## Homo sapiens STOML3, Stomatin-like protein 3

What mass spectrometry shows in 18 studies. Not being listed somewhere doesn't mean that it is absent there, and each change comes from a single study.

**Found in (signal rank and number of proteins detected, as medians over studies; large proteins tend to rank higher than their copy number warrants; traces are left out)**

SK-MEL-2 cells: #760 of 8000 (1 study)
NCI-H1975 cells: #1100 of 7900 (1 study)
chorionic villi: #510 of 1500 (1 study)
LPS141 cells: #1200 of 8200 (1 study)
red blood cells: #330 of 550 (1 study)
SK-MEL-147 cells: #1600 of 8000 (1 study)
thyroid: #1000 of 2200 (1 study)
decidua: #1100 of 1900 (1 study)
BLM cells: #2700 of 7700 (1 study)
parietal cortex: #2100 of 3700 (1 study)
pancreatic stroma: #2700 of 5300 (1 study)
occipital cortex: #2300 of 3800 (1 study)
frontal cortex: #2500 of 3700 (1 study)
lung: #3200 of 5900 (2 studies, 1200 to 5200)
A431 cells: #4100 of 7900 (1 study)
exocrine pancreas parenchyma: #3600 of 5900 (1 study)
prostate cancer cells: #4400 of 8400 (2 studies, 4300 to 4600)
NCI-H2030 cells: #5400 of 7900 (1 study)

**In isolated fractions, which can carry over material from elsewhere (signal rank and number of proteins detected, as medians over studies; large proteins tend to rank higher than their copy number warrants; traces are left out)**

lung, extracellular vesicles: #54 of 1800 (1 study)
nasal epithelial cells, mucus: #260 of 4000 (1 study)
bronchial epithelial cells, mucus: #320 of 4000 (1 study)
MDA-MB-231 cells, extracellular vesicles: #390 of 2000 (1 study)

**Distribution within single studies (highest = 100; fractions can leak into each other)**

SK-MEL-2 cells 100, NCI-H1975 cells 71, MCF7 cells 64, LPS141 cells 60, down to NCI-H2030 cells 7

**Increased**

term vs second trimester gestation [extracellular vesicles isolated from human amniotic fluid]: 4.9-fold (n=6)
ATP6V1E1 knockdown vs non-targeting control [lysosomes isolated by Lyso-IP from human K562 CRISPRi cells (total lysosomal extract)]: 1.3-fold (n=3)
day 18 vs day 0 of neuronal induction, 3D culture [human ReNcell neural stem cells differentiated into neurons]: 1.4-fold (n=2)

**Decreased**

neoplastic parenchyma vs histologically healthy acinar parenchyma [microdissected parenchymal regions of pancreas from pancreatic ductal adenocarcinoma patients]: 1.6-fold (n=9)
Ngn2-induced neurons (18 days) vs hiPSCs [human hiPSC-derived Ngn2-induced neurons vs human hiPSCs]: 23-fold (n=2)
lung tumor vs normal tumor-adjacent tissue [lung tissue of non-small cell lung cancer patients]: 2.3-fold (n=25)